**XP_017261637.1 (endoplasmin), Kryptolebias marmoratus**

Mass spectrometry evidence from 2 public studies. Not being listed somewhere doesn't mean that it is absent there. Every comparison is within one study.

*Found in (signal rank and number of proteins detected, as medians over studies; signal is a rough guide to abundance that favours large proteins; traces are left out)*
- liver | no. 16 of 800 (1 study)
- gonad | no. 24 of 370 (1 study)
- brain | no. 460 of 810 (1 study)
- forebrain | no. 590 of 1200 (1 study)